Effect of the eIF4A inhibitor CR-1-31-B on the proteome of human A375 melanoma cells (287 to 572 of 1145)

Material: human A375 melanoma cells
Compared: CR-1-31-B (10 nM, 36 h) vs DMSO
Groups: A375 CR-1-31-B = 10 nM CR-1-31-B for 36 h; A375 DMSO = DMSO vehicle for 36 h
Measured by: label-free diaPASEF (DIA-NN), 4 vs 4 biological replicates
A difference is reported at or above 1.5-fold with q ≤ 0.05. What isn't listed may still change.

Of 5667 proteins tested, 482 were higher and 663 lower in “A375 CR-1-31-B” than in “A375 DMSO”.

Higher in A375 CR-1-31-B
NT5E 5'-nucleotidase [P21589] | 2.2x, 4/4 agree
EMP3 Epithelial membrane protein 3 [P54852] | 2.2x, 4/4 agree
GRPEL2 GrpE protein homolog 2, mitochondrial [Q8TAA5] | 2.2x, 4/4 agree
NOP10 H/ACA ribonucleoprotein complex subunit 3 [Q9NPE3] | 2.2x, 4/4 agree
RPL34 Large ribosomal subunit protein eL34 [P49207] | 2.2x, 4/4 agree
FTL Ferritin light chain [P02792] | 2.2x, 4/4 agree
HLA-DRB1 HLA class II histocompatibility antigen, DRB1 beta chain [P01911] | 2.2x, 4/4 agree
CADM4 Cell adhesion molecule 4 [Q8NFZ8] | 2.2x, 4/4 agree
SHCBP1 SHC SH2 domain-binding protein 1 [Q8NEM2] | 2.2x, 4/4 agree
SLC35B1 Solute carrier family 35 member B1 [P78383] | 2.2x, 4/4 agree
TMEM87A Transmembrane protein 87A [Q8NBN3] | 2.2x, 4/4 agree
FAS Tumor necrosis factor receptor superfamily member 6 [P25445] | 2.2x, 4/4 agree
SNX24 Sorting nexin-24 [Q9Y343] | 2.2x, 4/4 agree
CEP97 Centrosomal protein of 97 kDa [Q8IW35] | 2.2x, 4/4 agree
RBMS2 RNA-binding motif, single-stranded-interacting protein 2 [Q15434] | 2.2x, 4/4 agree
SAMD9 Sterile alpha motif domain-containing protein 9 [Q5K651] | 2.1x, 4/4 agree
HJURP Holliday junction recognition protein [Q8NCD3] | 2.1x, 4/4 agree
CAPN5 Calpain-5 [O15484] | 2.1x, 4/4 agree
TMEM128 Transmembrane protein 128 [Q5BJH2] | 2.1x, 4/4 agree
MCAM Cell surface glycoprotein MUC18 [P43121] | 2.1x, 4/4 agree
YOD1 Ubiquitin thioesterase OTU1 [Q5VVQ6] | 2.1x, 4/4 agree
PDLIM4 PDZ and LIM domain protein 4 [P50479] | 2.1x, 4/4 agree
NT5C3A Cytosolic 5'-nucleotidase 3A [Q9H0P0] | 2.1x, 4/4 agree
FAM83D Protein FAM83D [Q9H4H8] | 2.1x, 4/4 agree
ZNF593 Zinc finger protein 593 [O00488] | 2.1x, 4/4 agree
ZNF324/ZNF324B Zinc finger protein 324A [O75467] | 2.1x, 4/4 agree
ALG2 Alpha-1,3/1,6-mannosyltransferase ALG2 [Q9H553] | 2.1x, 4/4 agree
STIM2 Stromal interaction molecule 2 [Q9P246] | 2.1x, 4/4 agree
CDCA8 Borealin [Q53HL2] | 2x, 4/4 agree
NMNAT1 Nicotinamide/nicotinic acid mononucleotide adenylyltransferase 1 [Q9HAN9] | 2x, 4/4 agree
PRDM2 PR domain zinc finger protein 2 [Q13029] | 2x, 3/3 agree
SLC39A14 Metal cation symporter ZIP14 [Q15043] | 2x, 4/4 agree
SLC30A7 Zinc transporter 7 [Q8NEW0] | 2x, 4/4 agree
PLIN2 Perilipin-2 [Q99541] | 2x, 4/4 agree
CDCA5 Sororin [Q96FF9] | 2x, 4/4 agree
MYOF Myoferlin [Q9NZM1] | 2x, 4/4 agree
P4HB Protein disulfide-isomerase [P07237] | 2x, 4/4 agree
RCE1 CAAX prenyl protease 2 [Q9Y256] | 2x, 4/4 agree
SLC2A3 Solute carrier family 2, facilitated glucose transporter member 3 [P11169] | 2x, 4/4 agree
PPP1R18 Phostensin [Q6NYC8] | 2x, 4/4 agree
NNMT Nicotinamide N-methyltransferase [P40261] | 2x, 4/4 agree
BLM RecQ-like DNA helicase BLM [P54132] | 2x, 4/4 agree
EHD1 EH domain-containing protein 1 [Q9H4M9] | 2x, 4/4 agree
KIF20B Kinesin-like protein KIF20B [Q96Q89] | 2x, 4/4 agree
CDC42EP2 Cdc42 effector protein 2 [O14613] | 2x, 4/4 agree
TUBB3 Tubulin beta-3 chain [Q13509] | 1.9x, 4/4 agree
ZNF292 Zinc finger protein 292 [O60281] | 1.9x, 3/3 agree
TUBB6 Tubulin beta-6 chain [Q9BUF5] | 1.9x, 4/4 agree
FLNA Filamin-A [P21333] | 1.9x, 4/4 agree
ZNF277 Zinc finger protein 277 [Q9NRM2] | 1.9x, 4/4 agree
PHF5A PHD finger-like domain-containing protein 5A [Q7RTV0] | 1.9x, 4/4 agree
SNX11 Sorting nexin-11 [Q9Y5W9] | 1.9x, 4/4 agree
EIF4A1 Eukaryotic initiation factor 4A-I [P60842] | 1.9x, 4/4 agree
LAMP1 Lysosome-associated membrane glycoprotein 1 [P11279] | 1.9x, 4/4 agree
NPTN Neuroplastin [Q9Y639] | 1.9x, 4/4 agree
SLC25A6 ADP/ATP translocase 3 [P12236] | 1.9x, 4/4 agree
MTMR10 Myotubularin-related protein 10 [Q9NXD2] | 1.9x, 4/4 agree
TMBIM1 Transmembrane BAX inhibitor motif containing 1 [C9IZ27] | 1.9x, 4/4 agree
WNK4 Serine/threonine-protein kinase WNK4 [Q96J92] | 1.9x, 4/4 agree
CAV1 Caveolin-1 [Q03135] | 1.9x, 4/4 agree
KCTD10 BTB/POZ domain-containing adapter for CUL3-mediated RhoA degradation protein 3 [Q9H3F6] | 1.9x, 4/4 agree
TFRC Transferrin receptor protein 1 [P02786] | 1.9x, 4/4 agree
ACBD5 Acyl-CoA-binding domain-containing protein 5 [Q5T8D3] | 1.9x, 4/4 agree
TMA7 Translation machinery-associated protein 7 [Q9Y2S6] | 1.9x, 4/4 agree
TSPYL1 Testis-specific Y-encoded-like protein 1 [Q9H0U9] | 1.9x, 4/4 agree
ZNF654 Zinc finger protein 654 [Q8IZM8] | 1.9x, 4/4 agree
KIF22 Kinesin-like protein KIF22 [Q14807] | 1.9x, 4/4 agree
DNAJB4 DnaJ homolog subfamily B member 4 [Q9UDY4] | 1.9x, 4/4 agree
H1-4 Histone H1.4 [P10412] | 1.9x, 4/4 agree
RAB18 Ras-related protein Rab-18 [Q9NP72] | 1.9x, 4/4 agree
RUNX1 Runt-related transcription factor 1 [Q01196] | 1.9x, 4/4 agree
SLC7A5 Large neutral amino acids transporter small subunit 1 [Q01650] | 1.9x, 4/4 agree
SLC3A2 Amino acid transporter heavy chain SLC3A2 [P08195] | 1.9x, 4/4 agree
SERPINB8 Serpin B8 [P50452] | 1.9x, 4/4 agree
LGALS3 Galectin-3 [P17931] | 1.9x, 4/4 agree
EPHB3 Ephrin type-B receptor 3 [P54753] | 1.9x, 4/4 agree
AP1S2 AP-1 complex subunit sigma-2 [P56377] | 1.9x, 4/4 agree
GAPDH Glyceraldehyde-3-phosphate dehydrogenase [P04406] | 1.9x, 4/4 agree
ETNK1 Ethanolamine kinase 1 [Q9HBU6] | 1.9x, 4/4 agree
CDKN2AIPNL CDKN2AIP N-terminal-like protein [Q96HQ2] | 1.9x, 4/4 agree
ITPRIP Inositol 1,4,5-trisphosphate receptor-interacting protein [Q8IWB1] | 1.9x, 4/4 agree
WWTR1 WW domain-containing transcription regulator protein 1 [Q9GZV5] | 1.9x, 4/4 agree
SRXN1 Sulfiredoxin-1 [Q9BYN0] | 1.9x, 4/4 agree
USP22 Ubiquitin carboxyl-terminal hydrolase 22 [Q9UPT9] | 1.8x, 4/4 agree
PTPRJ Receptor-type tyrosine-protein phosphatase eta [Q12913] | 1.8x, 4/4 agree
PRNP Major prion protein [P04156] | 1.8x, 4/4 agree
YRDC Threonylcarbamoyl-AMP synthase [Q86U90] | 1.8x, 4/4 agree
NUSAP1 Nucleolar and spindle-associated protein 1 [Q9BXS6] | 1.8x, 4/4 agree
RAB8B Ras-related protein Rab-8B [Q92930] | 1.8x, 4/4 agree
TNFRSF10A Tumor necrosis factor receptor superfamily member 10A [O00220] | 1.8x, 4/4 agree
RPS26 Small ribosomal subunit protein eS26 [P62854] | 1.8x, 4/4 agree
NECTIN3 Nectin-3 [Q9NQS3] | 1.8x, 4/4 agree
KIF11 Kinesin-like protein KIF11 [P52732] | 1.8x, 4/4 agree
NEDD4L E3 ubiquitin-protein ligase NEDD4-like [Q96PU5] | 1.8x, 4/4 agree
USP12 Ubiquitin carboxyl-terminal hydrolase 12 [O75317] | 1.8x, 4/4 agree
EHD2 EH domain-containing protein 2 [Q9NZN4] | 1.8x, 4/4 agree
GPR107 Protein GPR107 [Q5VW38] | 1.8x, 4/4 agree
SUPT4H1 Transcription elongation factor SPT4 [P63272] | 1.8x, 4/4 agree
EEF2 Elongation factor 2 [P13639] | 1.8x, 4/4 agree
LRRC41 Leucine-rich repeat-containing protein 41 [Q15345] | 1.8x, 4/4 agree
ARMC5 Armadillo repeat-containing protein 5 [Q96C12] | 1.8x, 4/4 agree
SEMA4C Semaphorin-4C [Q9C0C4] | 1.8x, 4/4 agree
TMF1 TATA element modulatory factor [P82094] | 1.8x, 4/4 agree
TPM1 Tropomyosin alpha-1 chain [P09493] | 1.8x, 4/4 agree
ACSL3 Fatty acid CoA ligase Acsl3 [O95573] | 1.8x, 4/4 agree
NISCH Nischarin [Q9Y2I1] | 1.8x, 4/4 agree
CYP51A1 Lanosterol 14-alpha demethylase [Q16850] | 1.8x, 4/4 agree
TMEM14C Transmembrane protein 14C [Q9P0S9] | 1.8x, 4/4 agree
UQCRC1 Cytochrome b-c1 complex subunit 1, mitochondrial [P31930] | 1.8x, 4/4 agree
HASPIN Serine/threonine-protein kinase haspin [Q8TF76] | 1.8x, 4/4 agree
KIF23 Kinesin-like protein KIF23 [Q02241] | 1.8x, 4/4 agree
CTTNBP2NL CTTNBP2 N-terminal-like protein [Q9P2B4] | 1.8x, 4/4 agree
RPL31 Large ribosomal subunit protein eL31 [P62899] | 1.8x, 4/4 agree
EEF1A1 Elongation factor 1-alpha 1 [P68104] | 1.8x, 4/4 agree
SYPL1 Synaptophysin-like protein 1 [Q16563] | 1.8x, 4/4 agree
LPCAT2 Lysophosphatidylcholine acyltransferase 2 [Q7L5N7] | 1.8x, 4/4 agree
IBA57 Iron-sulfur cluster assembly factor IBA57, mitochondrial [Q5T440] | 1.8x, 4/4 agree
PPIB Peptidyl-prolyl cis-trans isomerase B [P23284] | 1.8x, 4/4 agree
CYP20A1 Cytochrome P450 20A1 [Q6UW02] | 1.8x, 4/4 agree
ASNS Asparagine synthetase [glutamine-hydrolyzing] [P08243] | 1.8x, 4/4 agree
HLA-DRA HLA class II histocompatibility antigen, DR alpha chain [P01903] | 1.8x, 4/4 agree
SASS6 Spindle assembly abnormal protein 6 homolog [Q6UVJ0] | 1.8x, 4/4 agree
PLAT Tissue-type plasminogen activator [P00750] | 1.8x, 4/4 agree
TUBB4B Tubulin beta-4B chain [P68371] | 1.8x, 4/4 agree
RACGAP1 Rac GTPase-activating protein 1 [Q9H0H5] | 1.8x, 4/4 agree
CSPG4 Chondroitin sulfate proteoglycan 4 [Q6UVK1] | 1.8x, 4/4 agree
EEF1G Elongation factor 1-gamma [P26641] | 1.8x, 4/4 agree
TNFRSF10B Tumor necrosis factor receptor superfamily member 10B [O14763] | 1.8x, 4/4 agree
SSH1 Protein phosphatase Slingshot homolog 1 [Q8WYL5] | 1.8x, 4/4 agree
B2M Beta-2-microglobulin [P61769] | 1.8x, 4/4 agree
LYSMD2 LysM and putative peptidoglycan-binding domain-containing protein 2 [Q8IV50] | 1.8x, 4/4 agree
HLA-C HLA class I histocompatibility antigen, C alpha chain [P10321] | 1.8x, 4/4 agree
ETHE1 Persulfide dioxygenase ETHE1, mitochondrial [O95571] | 1.7x, 4/4 agree
RETREG3 Reticulophagy regulator 3 [Q86VR2] | 1.7x, 4/4 agree
METAP2 Methionine aminopeptidase 2 [P50579] | 1.7x, 4/4 agree
EEF1B2 Elongation factor 1-beta [P24534] | 1.7x, 4/4 agree
GNL2 Nucleolar GTP-binding protein 2 [Q13823] | 1.7x, 4/4 agree
VIM Vimentin [P08670] | 1.7x, 4/4 agree
NOM1 Nucleolar MIF4G domain-containing protein 1 [Q5C9Z4] | 1.7x, 4/4 agree
TPT1 Translationally-controlled tumor protein [P13693] | 1.7x, 4/4 agree
TOR1B Torsin-1B [O14657] | 1.7x, 4/4 agree
MBD4 Methyl-CpG-binding domain protein 4 [O95243] | 1.7x, 4/4 agree
AURKA Aurora kinase A [O14965] | 1.7x, 4/4 agree

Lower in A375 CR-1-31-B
COQ8A Atypical kinase COQ8A, mitochondrial [Q8NI60] | 2.2x, 4/4 agree
RNASET2 Ribonuclease T2 [O00584] | 2.2x, 2/2 agree
ZGPAT Zinc finger CCCH-type with G patch domain-containing protein [Q8N5A5] | 2.1x, 4/4 agree
UBE2G1 Ubiquitin-conjugating enzyme E2 G1 [P62253] | 2.1x, 3/3 agree
DHCR7 7-dehydrocholesterol reductase [Q9UBM7] | 2.1x, 4/4 agree
DHRS3 Short-chain dehydrogenase/reductase 3 [O75911] | 2.1x, 4/4 agree
DROSHA Ribonuclease 3 [Q9NRR4] | 2.1x, 4/4 agree
DENND4B DENN domain-containing protein 4B [O75064] | 2.1x, 3/3 agree
PACSIN3 Protein kinase C and casein kinase substrate in neurons protein 3 [Q9UKS6] | 2.1x, 4/4 agree
OGT UDP-N-acetylglucosamine--peptide N-acetylglucosaminyltransferase 110 kDa subunit [O15294] | 2.1x, 4/4 agree
SAMD1 Sterile alpha motif domain-containing protein 1 [Q6SPF0] | 2.1x, 4/4 agree
RFX5 DNA-binding protein RFX5 [P48382] | 2.1x, 4/4 agree
TRIM27 Zinc finger protein RFP [P14373] | 2.1x, 3/3 agree
STAT2 Signal transducer and activator of transcription 2 [P52630] | 2.1x, 4/4 agree
ACY1 Aminoacylase-1 [Q03154] | 2.1x, 4/4 agree
MAGEC2 Melanoma-associated antigen C2 [Q9UBF1] | 2.1x, 4/4 agree
CEP41 Centrosomal protein of 41 kDa [Q9BYV8] | 2.1x, 4/4 agree
KANK2 KN motif and ankyrin repeat domain-containing protein 2 [Q63ZY3] | 2.1x, 4/4 agree
ARHGAP4 Rho GTPase-activating protein 4 [P98171] | 2.1x, 4/4 agree
SOX5 Transcription factor SOX-5 [P35711] | 2.1x, 4/4 agree
KATNB1 Katanin p80 WD40 repeat-containing subunit B1 [Q9BVA0] | 2.1x, 4/4 agree
CD81 CD81 antigen [P60033] | 2.1x, 4/4 agree
ARHGEF12 Rho guanine nucleotide exchange factor 12 [Q9NZN5] | 2.1x, 4/4 agree
UBE2T Ubiquitin-conjugating enzyme E2 T [Q9NPD8] | 2.1x, 4/4 agree
ZNF511 Zinc finger protein 511 [Q8NB15] | 2.1x, 4/4 agree
WDR45 WD repeat domain phosphoinositide-interacting protein 4 [Q9Y484] | 2.1x, 4/4 agree
DFFB DNA fragmentation factor subunit beta [O76075] | 2.1x, 4/4 agree
HDHD3 Haloacid dehalogenase-like hydrolase domain-containing protein 3 [Q9BSH5] | 2.1x, 4/4 agree
ASL Argininosuccinate lyase [P04424] | 2.1x, 4/4 agree
GBP2 Guanylate-binding protein 2 [P32456] | 2.1x, 4/4 agree
RIPOR1 Rho family-interacting cell polarization regulator 1 [Q6ZS17] | 2.1x, 4/4 agree
FBXL20 F-box/LRR-repeat protein 20 [Q96IG2] | 2.1x, 4/4 agree
POLG DNA polymerase subunit gamma-1 [P54098] | 2.1x, 4/4 agree
ARHGAP35 Rho GTPase-activating protein 35 [Q9NRY4] | 2.1x, 4/4 agree
KIF14 Kinesin-like protein KIF14 [Q15058] | 2.1x, 4/4 agree
ARIH2 E3 ubiquitin-protein ligase ARIH2 [O95376] | 2.1x, 4/4 agree
ALKBH5 RNA demethylase ALKBH5 [Q6P6C2] | 2x, 4/4 agree
TBC1D5 TBC1 domain family member 5 [Q92609] | 2x, 4/4 agree
TCF20 Transcription factor 20 [Q9UGU0] | 2x, 4/4 agree
OGA Protein O-GlcNAcase [O60502] | 2x, 4/4 agree
NUCKS1 Nuclear ubiquitous casein and cyclin-dependent kinase substrate 1 [Q9H1E3] | 2x, 4/4 agree
COL4A1 Collagen alpha-1(IV) chain [P02462] | 2x, 4/4 agree
RAB3A Ras-related protein Rab-3A [P20336] | 2x, 4/4 agree
SPC24 Kinetochore protein Spc24 [Q8NBT2] | 2x, 4/4 agree
CC2D1A Coiled-coil and C2 domain-containing protein 1A [Q6P1N0] | 2x, 4/4 agree
DNTTIP1 Deoxynucleotidyltransferase terminal-interacting protein 1 [Q9H147] | 2x, 4/4 agree
SENP3 Sentrin-specific protease 3 [Q9H4L4] | 2x, 4/4 agree
SCD Stearoyl-CoA desaturase [O00767] | 2x, 4/4 agree
A0A6Q8PF18 Tripartite motif-containing protein 2 | 2x, 4/4 agree
AKT2 RAC-beta serine/threonine-protein kinase [P31751] | 2x, 4/4 agree
ADAM10 Disintegrin and metalloproteinase domain-containing protein 10 [O14672] | 2x, 4/4 agree
ITPK1 Inositol-tetrakisphosphate 1-kinase [Q13572] | 2x, 4/4 agree
GAMT Guanidinoacetate N-methyltransferase [Q14353] | 2x, 4/4 agree
TAOK1 Serine/threonine-protein kinase TAO1 [Q7L7X3] | 2x, 4/4 agree
KNSTRN Small kinetochore-associated protein [Q9Y448] | 2x, 4/4 agree
RBCK1 RanBP-type and C3HC4-type zinc finger-containing protein 1 [Q9BYM8] | 2x, 4/4 agree
MAGEA10 Melanoma-associated antigen 10 [P43363] | 2x, 4/4 agree
NDC80 Kinetochore protein NDC80 homolog [O14777] | 2x, 4/4 agree
PPP2R5A Serine/threonine-protein phosphatase 2A 56 kDa regulatory subunit alpha isoform [Q15172] | 2x, 4/4 agree
IFT81 Intraflagellar transport protein 81 homolog [Q8WYA0] | 2x, 4/4 agree
FRMD6 FERM domain-containing protein 6 [Q96NE9] | 2x, 4/4 agree
NCOA7 Nuclear receptor coactivator 7 [Q8NI08] | 2x, 4/4 agree
TRAPPC5 Trafficking protein particle complex subunit 5 [Q8IUR0] | 2x, 4/4 agree
CTPS2 CTP synthase 2 [Q9NRF8] | 2x, 4/4 agree
FBXW9 F-box/WD repeat-containing protein 9 [Q5XUX1] | 2x, 4/4 agree
ITGA1 Integrin alpha-1 [P56199] | 2x, 4/4 agree
IFT74 Intraflagellar transport protein 74 homolog [Q96LB3] | 2x, 4/4 agree
MLKL Mixed lineage kinase domain-like protein [Q8NB16] | 1.9x, 4/4 agree
MAP1A Microtubule-associated protein 1A [P78559] | 1.9x, 2/2 agree
ZDHHC5 Palmitoyltransferase ZDHHC5 [Q9C0B5] | 1.9x, 3/3 agree
SPATS2L SPATS2-like protein [Q9NUQ6] | 1.9x, 4/4 agree
MVK Mevalonate kinase [Q03426] | 1.9x, 4/4 agree
CHMP2A Charged multivesicular body protein 2a [O43633] | 1.9x, 4/4 agree
SHARPIN Sharpin [Q9H0F6] | 1.9x, 3/3 agree
HUWE1 E3 ubiquitin-protein ligase HUWE1 [Q7Z6Z7] | 1.9x, 4/4 agree
CASP6 Caspase-6 [P55212] | 1.9x, 4/4 agree
PPP1R21 Protein phosphatase 1 regulatory subunit 21 [Q6ZMI0] | 1.9x, 4/4 agree
PPIL2 RING-type E3 ubiquitin-protein ligase PPIL2 [Q13356] | 1.9x, 4/4 agree
UBE4B Ubiquitin conjugation factor E4 B [O95155] | 1.9x, 4/4 agree
ADA Adenosine deaminase [P00813] | 1.9x, 4/4 agree
C2CD5 C2 domain-containing protein 5 [Q86YS7] | 1.9x, 4/4 agree
CAB39 Calcium-binding protein 39 [Q9Y376] | 1.9x, 4/4 agree
TRMT2A tRNA (uracil-5-)-methyltransferase homolog A [Q8IZ69] | 1.9x, 4/4 agree
PTGR2 Prostaglandin reductase 2 [Q8N8N7] | 1.9x, 4/4 agree
AEBP2 Zinc finger protein AEBP2 [Q6ZN18] | 1.9x, 2/2 agree
APOBEC3B DNA dC->dU-editing enzyme APOBEC-3B [Q9UH17] | 1.9x, 4/4 agree
BCAR3 Breast cancer anti-estrogen resistance protein 3 [O75815] | 1.9x, 4/4 agree
PITPNC1 Cytoplasmic phosphatidylinositol transfer protein 1 [Q9UKF7] | 1.9x, 4/4 agree
MKNK1 MAP kinase-interacting serine/threonine-protein kinase 1 [Q9BUB5] | 1.9x, 3/3 agree
REPIN1 DNA-binding protein REPIN1 [Q9BWE0] | 1.9x, 4/4 agree
LENG1 Leukocyte receptor cluster member 1 [Q96BZ8] | 1.9x, 4/4 agree
DPP8 Dipeptidyl peptidase 8 [Q6V1X1] | 1.9x, 2/2 agree
SLCO4A1 Solute carrier organic anion transporter family member 4A1 [Q96BD0] | 1.9x, 4/4 agree
SHKBP1 SH3KBP1-binding protein 1 [Q8TBC3] | 1.9x, 2/2 agree
ATP2B4 Plasma membrane calcium-transporting ATPase 4 [P23634] | 1.9x, 4/4 agree
UNC93B1 Protein unc-93 homolog B1 [Q9H1C4] | 1.9x, 4/4 agree
MPI Mannose-6-phosphate isomerase [P34949] | 1.9x, 4/4 agree
NFIX Nuclear factor 1 X-type [Q14938] | 1.9x, 4/4 agree
PAN2 PAN2-PAN3 deadenylation complex catalytic subunit PAN2 [Q504Q3] | 1.9x, 4/4 agree
EML3 Echinoderm microtubule-associated protein-like 3 [Q32P44] | 1.9x, 4/4 agree
PHKA2 Phosphorylase b kinase regulatory subunit alpha, liver isoform [P46019] | 1.9x, 3/3 agree
ABCD1 ATP-binding cassette sub-family D member 1 [P33897] | 1.9x, 4/4 agree
HERC2 E3 ubiquitin-protein ligase HERC2 [O95714] | 1.9x, 4/4 agree
WLS Protein wntless homolog [Q5T9L3] | 1.9x, 4/4 agree
GINS1 DNA replication complex GINS protein PSF1 [Q14691] | 1.9x, 4/4 agree
SPG21 Maspardin [Q9NZD8] | 1.9x, 4/4 agree
NCOR2 Nuclear receptor corepressor 2 [Q9Y618] | 1.9x, 4/4 agree
L3MBTL2 Lethal(3)malignant brain tumor-like protein 2 [Q969R5] | 1.9x, 3/3 agree
GINS3 DNA replication complex GINS protein PSF3 [Q9BRX5] | 1.9x, 4/4 agree
SLC29A1 Equilibrative nucleoside transporter 1 [Q99808] | 1.9x, 4/4 agree
STX16 Syntaxin-16 [O14662] | 1.9x, 4/4 agree
TAF7 Transcription initiation factor TFIID subunit 7 [Q15545] | 1.9x, 4/4 agree
PLOD2 Procollagen-lysine,2-oxoglutarate 5-dioxygenase 2 [O00469] | 1.9x, 4/4 agree
CDC42BPA Serine/threonine-protein kinase MRCK alpha [Q5VT25] | 1.9x, 4/4 agree
PREPL Prolyl endopeptidase-like [Q4J6C6] | 1.9x, 4/4 agree
FDFT1 Squalene synthase [P37268] | 1.9x, 4/4 agree
RIN1 Ras and Rab interactor 1 [Q13671] | 1.8x, 4/4 agree
AKAP9 A-kinase anchor protein 9 [Q99996] | 1.8x, 4/4 agree
DCAF8 DDB1- and CUL4-associated factor 8 [Q5TAQ9] | 1.8x, 4/4 agree
ZNF428 Zinc finger protein 428 [Q96B54] | 1.8x, 4/4 agree
MYO9B Unconventional myosin-IXb [Q13459] | 1.8x, 4/4 agree
TBC1D4 TBC1 domain family member 4 [O60343] | 1.8x, 4/4 agree
ERO1B ERO1-like protein beta [Q86YB8] | 1.8x, 4/4 agree
FBXO3 F-box only protein 3 [Q9UK99] | 1.8x, 4/4 agree
AMDHD2 N-acetylglucosamine-6-phosphate deacetylase [Q9Y303] | 1.8x, 4/4 agree
SGSH N-sulphoglucosamine sulphohydrolase [P51688] | 1.8x, 4/4 agree
MAPK3 Mitogen-activated protein kinase 3 [P27361] | 1.8x, 4/4 agree
RAI1 Retinoic acid-induced protein 1 [Q7Z5J4] | 1.8x, 4/4 agree
USP9X Ubiquitin carboxyl-terminal hydrolase 9X [Q93008] | 1.8x, 4/4 agree
AGL Glycogen debranching enzyme [P35573] | 1.8x, 4/4 agree
CDK6 Cyclin-dependent kinase 6 [Q00534] | 1.8x, 4/4 agree
GSDME Gasdermin-E [O60443] | 1.8x, 4/4 agree
ZNF148 Zinc finger protein 148 [Q9UQR1] | 1.8x, 4/4 agree
TPBG Trophoblast glycoprotein [Q13641] | 1.8x, 4/4 agree
TJAP1 Tight junction-associated protein 1 [Q5JTD0] | 1.8x, 4/4 agree
RAB24 Ras-related protein Rab-24 [Q969Q5] | 1.8x, 4/4 agree
RABL6 Rab-like protein 6 [Q3YEC7] | 1.8x, 4/4 agree
GSDMD Gasdermin-D [P57764] | 1.8x, 4/4 agree
ITGB4 Integrin beta-4 [P16144] | 1.8x, 2/2 agree
CHST14 Carbohydrate sulfotransferase 14 [Q8NCH0] | 1.8x, 4/4 agree
ARPP19 cAMP-regulated phosphoprotein 19 [P56211] | 1.8x, 4/4 agree
ARHGEF11 Rho guanine nucleotide exchange factor 11 [O15085] | 1.8x, 2/2 agree
PKN1 Serine/threonine-protein kinase N1 [Q16512] | 1.8x, 4/4 agree